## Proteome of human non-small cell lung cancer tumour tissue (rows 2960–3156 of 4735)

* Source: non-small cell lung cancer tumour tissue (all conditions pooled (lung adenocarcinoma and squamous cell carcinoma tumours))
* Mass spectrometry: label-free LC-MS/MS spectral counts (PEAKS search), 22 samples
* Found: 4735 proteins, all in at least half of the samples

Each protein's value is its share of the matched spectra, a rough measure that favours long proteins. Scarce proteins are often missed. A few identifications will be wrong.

2960. Pseudouridylate synthase 7 homolog (PUS7) [Q96PZ0]: 62 ppm
2961. Charged multivesicular body protein 5 (CHMP5) [Q9NZZ3]: 62 ppm
2962. Spectrin beta chain, non-erythrocytic 2 (SPTBN2) [O15020]: 62 ppm
2963. Vacuolar protein sorting-associated protein 4A (VPS4A) [Q9UN37]: 62 ppm
2964. Large ribosomal subunit protein eL43 (RPL37A) [P61513]: 62 ppm
2965. Nectin-2 (NECTIN2) [Q92692]: 62 ppm
2966. Threonine--tRNA ligase, mitochondrial (TARS2) [Q9BW92]: 62 ppm
2967. Angiopoietin-related protein 2 (ANGPTL2) [Q9UKU9]: 62 ppm
2968. Beta-arrestin-2 (ARRB2) [P32121]: 62 ppm
2969. Conserved oligomeric Golgi complex subunit 6 (COG6) [Q9Y2V7]: 62 ppm
2970. Exosome complex component 10 (EXOSC10) [Q01780]: 62 ppm
2971. DnaJ homolog subfamily C member 5 (DNAJC5) [Q9H3Z4]: 62 ppm
2972. Ubiquilin-2 (UBQLN2) [Q9UHD9]: 62 ppm
2973. Heparan sulfate 2-O-sulfotransferase 1 (HS2ST1) [Q7LGA3]: 62 ppm
2974. Rab11 family-interacting protein 1 (RAB11FIP1/RAB11FIP2) [Q6WKZ4]: 62 ppm
2975. Protein HTATIP2 (HTATIP2) [Q9BUP3]: 62 ppm
2976. Stromal cell-derived factor 2 (SDF2) [Q99470]: 62 ppm
2977. Large ribosomal subunit protein mL37 (MRPL37) [Q9BZE1]: 62 ppm
2978. Ankyrin repeat and KH domain-containing protein 1 (ANKHD1) [Q8IWZ3]: 62 ppm
2979. RWD domain-containing protein 1 (RWDD1) [Q9H446]: 62 ppm
2980. Ras-related protein Rab-27B (RAB27B) [O00194]: 61 ppm
2981. Telomeric repeat-binding factor 2-interacting protein 1 (TERF2IP) [Q9NYB0]: 61 ppm
2982. Ras-related protein Rab-34 (RAB34) [Q9BZG1]: 61 ppm
2983. GTP cyclohydrolase 1 feedback regulatory protein (GCHFR) [P30047]: 61 ppm
2984. Phosphatidylinositol 3-kinase regulatory subunit alpha (PIK3R1) [P27986]: 61 ppm
2985. Gamma-glutamylaminecyclotransferase (GGACT) [Q9BVM4]: 61 ppm
2986. Tumor necrosis factor alpha-induced protein 8 (TNFAIP8) [O95379]: 61 ppm
2987. Ras GTPase-activating protein 2 (RASA2) [Q15283]: 61 ppm
2988. Intraflagellar transport protein 25 homolog (IFT25) [Q9Y547]: 61 ppm
2989. Chitobiosyldiphosphodolichol beta-mannosyltransferase (ALG1) [Q9BT22]: 61 ppm
2990. LIM domain-containing protein 1 (LIMD1) [Q9UGP4]: 61 ppm
2991. Oxysterol-binding protein-related protein 3 (OSBPL3) [Q9H4L5]: 61 ppm
2992. SAP domain-containing ribonucleoprotein (SARNP) [P82979]: 61 ppm
2993. FMR1-interacting protein NUFIP2 (NUFIP2) [Q7Z417]: 61 ppm
2994. CDGSH iron-sulfur domain-containing protein 2 (CISD2) [Q8N5K1]: 61 ppm
2995. Methylated-DNA--protein-cysteine methyltransferase (MGMT) [P16455]: 61 ppm
2996. Selenoprotein F (SELENOF) [O60613]: 61 ppm
2997. E3 ubiquitin-protein ligase HECTD1 (HECTD1) [Q9ULT8]: 61 ppm
2998. Protein cholesin (CHLSN) [Q9BRJ6]: 61 ppm
2999. FERM domain-containing protein 8 (FRMD8) [Q9BZ67]: 61 ppm
3000. Branched-chain alpha-ketoacid dehydrogenase kinase (BCKDK) [O14874]: 61 ppm
3001. MAP7 domain-containing protein 1 (MAP7D1) [Q3KQU3]: 61 ppm
3002. VIP36-like protein (LMAN2L) [Q9H0V9]: 61 ppm
3003. TBC1 domain family member 24 (TBC1D24) [Q9ULP9]: 61 ppm
3004. Glutamine-dependent NAD(+) synthetase (NADSYN1) [Q6IA69]: 60 ppm
3005. Translation initiation factor eIF2B subunit beta (EIF2B2) [P49770]: 60 ppm
3006. Dystroglycan 1 (DAG1) [Q14118]: 60 ppm
3007. Serine palmitoyltransferase 1 (SPTLC1) [O15269]: 60 ppm
3008. DNA-directed RNA polymerase I subunit RPA1 (POLR1A) [O95602]: 60 ppm
3009. ADP-ribose glycohydrolase MACROD1 (MACROD1) [Q9BQ69]: 60 ppm
3010. Sialoadhesin (SIGLEC1) [Q9BZZ2]: 60 ppm
3011. Protein lin-7 homolog C (LIN7C) [Q9NUP9]: 60 ppm
3012. U2 small nuclear ribonucleoprotein B'' (SNRPB2) [P08579]: 60 ppm
3013. Eukaryotic translation initiation factor 2D (EIF2D) [P41214]: 60 ppm
3014. Tyrosine-protein kinase Yes (YES1) [P07947]: 60 ppm
3015. Chromobox protein homolog 5 (CBX5) [P45973]: 60 ppm
3016. ABI gene family member 3 (ABI3) [Q9P2A4]: 60 ppm
3017. DNA replication licensing factor MCM5 (MCM5) [P33992]: 60 ppm
3018. Starch-binding domain-containing protein 1 (STBD1) [O95210]: 60 ppm
3019. Serine/threonine-protein kinase 3 (STK3) [Q13188]: 60 ppm
3020. Adenylate kinase 4, mitochondrial (AK4) [P27144]: 60 ppm
3021. von Willebrand factor A domain-containing protein 1 (VWA1) [Q6PCB0]: 60 ppm
3022. N-acetylgalactosamine-6-sulfatase (GALNS) [P34059]: 60 ppm
3023. Transmembrane protein 87A (TMEM87A) [Q8NBN3]: 60 ppm
3024. Glypican-1 (GPC1) [P35052]: 60 ppm
3025. Inositol polyphosphate 4-phosphatase type II (INPP4B) [O15327]: 60 ppm
3026. Arf-GAP with coiled-coil, ANK repeat and PH domain-containing protein 1 (ACAP1) [Q15027]: 60 ppm
3027. Endothelial differentiation-related factor 1 (EDF1) [O60869]: 60 ppm
3028. DNA (cytosine-5)-methyltransferase 1 (DNMT1) [P26358]: 59 ppm
3029. Sialate O-acetylesterase (SIAE) [Q9HAT2]: 59 ppm
3030. Peptidyl-prolyl cis-trans isomerase-like 1 (PPIL1) [Q9Y3C6]: 59 ppm
3031. Alpha-mannosidase 2C1 (MAN2C1) [Q9NTJ4]: 59 ppm
3032. Corticosteroid-binding globulin (SERPINA6) [P08185]: 59 ppm
3033. Apolipoprotein C-III (APOC3) [P02656]: 59 ppm
3034. Bifunctional polynucleotide phosphatase/kinase (PNKP) [Q96T60]: 59 ppm
3035. Formin-binding protein 1-like (FNBP1L) [Q5T0N5]: 59 ppm
3036. Serine/threonine-protein kinase Nek7 (NEK7) [Q8TDX7]: 59 ppm
3037. Protein diaphanous homolog 2 (DIAPH2) [O60879]: 59 ppm
3038. Low affinity immunoglobulin gamma Fc region receptor II-a (FCGR2A) [P12318]: 59 ppm
3039. (3R)-3-hydroxyacyl-CoA dehydrogenase (HSD17B8) [Q92506]: 59 ppm
3040. Transforming acidic coiled-coil-containing protein 2 (TACC2) [O95359]: 59 ppm
3041. Protein Red (IK) [Q13123]: 59 ppm
3042. Small ribosomal subunit protein eS25 (RPS25) [P62851]: 59 ppm
3043. Galactose-1-phosphate uridylyltransferase (GALT) [P07902]: 59 ppm
3044. Protein-arginine deiminase type-4 (PADI4) [Q9UM07]: 59 ppm
3045. Serine/threonine-protein kinase DCLK1 (DCLK1) [O15075]: 59 ppm
3046. Aldehyde dehydrogenase family 3 member B1 (ALDH3B1) [P43353]: 59 ppm
3047. NADH dehydrogenase [ubiquinone] 1 alpha subcomplex subunit 13 (NDUFA13) [Q9P0J0]: 58 ppm
3048. General transcription factor IIF subunit 1 (GTF2F1) [P35269]: 58 ppm
3049. E3 ubiquitin-protein ligase NEDD4-like (NEDD4L) [Q96PU5]: 58 ppm
3050. General transcription factor IIF subunit 2 (GTF2F2) [P13984]: 58 ppm
3051. Anoctamin-6 (ANO6) [Q4KMQ2]: 58 ppm
3052. Voltage-gated monoatomic cation channel TMEM109 (TMEM109) [Q9BVC6]: 58 ppm
3053. Phosphatidate cytidylyltransferase 2 (CDS2) [O95674]: 58 ppm
3054. 28S rRNA (cytosine(4447)-C(5))-methyltransferase (NOP2) [P46087]: 58 ppm
3055. Copine-2 (CPNE2) [Q96FN4]: 58 ppm
3056. Homeobox protein cut-like 1 (CUX1) [P39880]: 58 ppm
3057. E3 ubiquitin-protein ligase RBX1 (RBX1) [P62877]: 58 ppm
3058. Cadherin-3 (CDH3) [P22223]: 58 ppm
3059. Large ribosomal subunit protein eL19 (RPL19) [P84098]: 58 ppm
3060. Heat shock 70 kDa protein 13 (HSPA13) [P48723]: 58 ppm
3061. Acid sphingomyelinase-like phosphodiesterase 3b (SMPDL3B) [Q92485]: 58 ppm
3062. Disks large-associated protein 4 (DLGAP4) [Q9Y2H0]: 58 ppm
3063. Rab GTPase-binding effector protein 1 (RABEP1) [Q15276]: 58 ppm
3064. Sarcolemmal membrane-associated protein (SLMAP) [Q14BN4]: 58 ppm
3065. HLA class II histocompatibility antigen, DM alpha chain (HLA-DMA) [P28067]: 58 ppm
3066. Protein LZIC (LZIC) [Q8WZA0]: 58 ppm
3067. Selenoprotein M (SELENOM) [Q8WWX9]: 58 ppm
3068. Protein-lysine N-trimethyltransferase SMYD5 (SMYD5) [Q6GMV2]: 58 ppm
3069. Polyunsaturated fatty acid lipoxygenase ALOX15 (ALOX15) [P16050]: 58 ppm
3070. Neurobeachin-like protein 2 (NBEAL2) [Q6ZNJ1]: 58 ppm
3071. All-trans-retinol 13,14-reductase (RETSAT) [Q6NUM9]: 58 ppm
3072. Dehydrogenase/reductase SDR family member 4 (DHRS4) [Q9BTZ2]: 58 ppm
3073. Heat shock protein beta-6 (HSPB6) [O14558]: 58 ppm
3074. Cytochrome b-c1 complex subunit Rieske, mitochondrial (UQCRFS1) [P47985]: 58 ppm
3075. Dynamin-1 (DNM1) [Q05193]: 58 ppm
3076. Integrin-linked kinase-associated serine/threonine phosphatase 2C (ILKAP) [Q9H0C8]: 58 ppm
3077. Small nuclear ribonucleoprotein E (SNRPE) [P62304]: 57 ppm
3078. Immunoglobulin heavy variable 4-61 (IGHV4-61/IGHV4-39/IGHV4-59/…) [A0A0C4DH41]: 57 ppm
3079. Pre-rRNA-processing protein TSR1 homolog (TSR1) [Q2NL82]: 57 ppm
3080. SRSF protein kinase 2 (SRPK2) [P78362]: 57 ppm
3081. Non-secretory ribonuclease (RNASE2) [P10153]: 57 ppm
3082. Myeloid-derived growth factor (MYDGF) [Q969H8]: 57 ppm
3083. Cytoglobin (CYGB) [Q8WWM9]: 57 ppm
3084. ADP-ribosylation factor-like protein 2 (ARL2) [P36404]: 57 ppm
3085. THO complex subunit 3 (THOC3) [Q96J01]: 57 ppm
3086. Serine/threonine-protein kinase MARK2 (MARK2) [Q7KZI7]: 57 ppm
3087. TBC1 domain family member 22A (TBC1D22A) [Q8WUA7]: 57 ppm
3088. Cingulin (CGN) [Q9P2M7]: 57 ppm
3089. Pre-mRNA-splicing factor ATP-dependent RNA helicase DHX16 (DHX16) [O60231]: 57 ppm
3090. NADH dehydrogenase [ubiquinone] 1 beta subcomplex subunit 4 (NDUFB4) [O95168]: 57 ppm
3091. Glycolipid transfer protein (GLTP) [Q9NZD2]: 56 ppm
3092. ATP-dependent RNA helicase DHX30 (DHX30) [Q7L2E3]: 56 ppm
3093. Serine hydrolase BPHL (BPHL) [Q86WA6]: 56 ppm
3094. Large ribosomal subunit protein uL15m (MRPL15) [Q9P015]: 56 ppm
3095. NADH dehydrogenase [ubiquinone] 1 alpha subcomplex subunit 8 (NDUFA8) [P51970]: 56 ppm
3096. 2-oxoisovalerate dehydrogenase subunit beta, mitochondrial (BCKDHB) [P21953]: 56 ppm
3097. Armadillo repeat-containing protein 1 (ARMC1) [Q9NVT9]: 56 ppm
3098. AP-1 complex subunit mu-2 (AP1M2) [Q9Y6Q5]: 56 ppm
3099. Trinucleotide repeat-containing gene 6B protein (TNRC6B) [Q9UPQ9]: 56 ppm
3100. Prostaglandin reductase 2 (PTGR2) [Q8N8N7]: 56 ppm
3101. Mitofusin-2 (MFN2) [O95140]: 56 ppm
3102. Signal peptidase complex subunit 3 (SPCS3) [P61009]: 56 ppm
3103. Coiled-coil and C2 domain-containing protein 1A (CC2D1A) [Q6P1N0]: 56 ppm
3104. Plexin-C1 (PLXNC1) [O60486]: 56 ppm
3105. Thiopurine S-methyltransferase (TPMT) [P51580]: 56 ppm
3106. Vacuolar-sorting protein SNF8 (SNF8) [Q96H20]: 56 ppm
3107. Cysteine protease ATG4B (ATG4B) [Q9Y4P1]: 56 ppm
3108. E3 ubiquitin-protein ligase CHIP (STUB1) [Q9UNE7]: 56 ppm
3109. Glutaredoxin-related protein 5, mitochondrial (GLRX5) [Q86SX6]: 55 ppm
3110. RNA polymerase II-associated factor 1 homolog (PAF1) [Q8N7H5]: 55 ppm
3111. NPC intracellular cholesterol transporter 1 (NPC1) [O15118]: 55 ppm
3112. Splicing regulatory glutamine/lysine-rich protein 1 (SREK1) [Q8WXA9]: 55 ppm
3113. Queuine tRNA-ribosyltransferase catalytic subunit 1 (QTRT1) [Q9BXR0]: 55 ppm
3114. Sphingomyelin phosphodiesterase 4 (SMPD4) [Q9NXE4]: 55 ppm
3115. E3 ubiquitin-protein ligase MARCHF5 (MARCHF5) [Q9NX47]: 55 ppm
3116. RNA-binding protein Musashi homolog 2 (MSI2) [Q96DH6]: 55 ppm
3117. Vesicle transport through interaction with t-SNAREs homolog 1B (VTI1B) [Q9UEU0]: 55 ppm
3118. Desmocollin-2 (DSC2) [Q02487]: 55 ppm
3119. N-sulphoglucosamine sulphohydrolase (SGSH) [P51688]: 55 ppm
3120. cAMP-dependent protein kinase catalytic subunit beta (PRKACB) [P22694]: 55 ppm
3121. E3 ubiquitin-protein ligase TRIM22 (TRIM22) [Q8IYM9]: 55 ppm
3122. Adenosine 5'-monophosphoramidase HINT3 (HINT3) [Q9NQE9]: 55 ppm
3123. Diacylglycerol O-acyltransferase 1 (DGAT1) [O75907]: 55 ppm
3124. Choline transporter-like protein 2 (SLC44A2) [Q8IWA5]: 55 ppm
3125. Iron-sulfur clusters transporter ABCB7, mitochondrial (ABCB7) [O75027]: 55 ppm
3126. Endoplasmic reticulum protein SC65 (P3H4) [Q92791]: 55 ppm
3127. Selenide, water dikinase 2 (SEPHS2) [Q99611]: 55 ppm
3128. Exocyst complex component 3 (EXOC3) [O60645]: 55 ppm
3129. Mitotic spindle assembly checkpoint protein MAD1 (MAD1L1) [Q9Y6D9]: 55 ppm
3130. Integrator complex subunit 13 (INTS13) [Q9NVM9]: 55 ppm
3131. Peptidyl-prolyl cis-trans isomerase-like 4 (PPIL4) [Q8WUA2]: 55 ppm
3132. Complement C4-A (C4A) [P0C0L4]: 55 ppm
3133. Thiosulfate:glutathione sulfurtransferase (TSTD1) [Q8NFU3]: 55 ppm
3134. Sterol O-acyltransferase 1 (SOAT1) [P35610]: 55 ppm
3135. Solute carrier family 35 member E1 (SLC35E1) [Q96K37]: 55 ppm
3136. UPF0696 protein C11orf68 (C11orf68) [Q9H3H3]: 55 ppm
3137. Prefoldin subunit 3 (VBP1) [P61758]: 54 ppm
3138. Large ribosomal subunit protein eL21 (RPL21) [P46778]: 54 ppm
3139. Protein YIF1B (YIF1B) [Q5BJH7]: 54 ppm
3140. BAR/IMD domain-containing adapter protein 2-like 1 (BAIAP2L1) [Q9UHR4]: 54 ppm
3141. N-acetylglucosamine-6-phosphate deacetylase (AMDHD2) [Q9Y303]: 54 ppm
3142. Nuclear autoantigen Sp-100 (SP100) [P23497]: 54 ppm
3143. N-alpha-acetyltransferase 50 (NAA50) [Q9GZZ1]: 54 ppm
3144. Calcium uptake protein 2, mitochondrial (MICU2) [Q8IYU8]: 54 ppm
3145. Ras-related protein Ral-B (RALB) [P11234]: 54 ppm
3146. Serine/threonine-protein phosphatase 4 regulatory subunit 1 (PPP4R1) [Q8TF05]: 54 ppm
3147. Tubulin-specific chaperone C (TBCC) [Q15814]: 54 ppm
3148. Charged multivesicular body protein 4a (CHMP4A) [Q9BY43]: 54 ppm
3149. DNA-directed RNA polymerases I and III subunit RPAC1 (POLR1C) [O15160]: 54 ppm
3150. Nucleoplasmin-3 (NPM3) [O75607]: 54 ppm
3151. Caveolae-associated protein 3 (CAVIN3) [Q969G5]: 54 ppm
3152. Regulator of microtubule dynamics protein 2 (RMDN2) [Q96LZ7]: 54 ppm
3153. Mothers against decapentaplegic homolog 2 (SMAD2) [Q15796]: 54 ppm
3154. Neuropilin-2 (NRP2) [O60462]: 54 ppm
3155. Ras-related protein Rab-11A (RAB11A) [P62491]: 54 ppm
3156. Ras-related protein Rab-2B (RAB2B) [Q8WUD1]: 54 ppm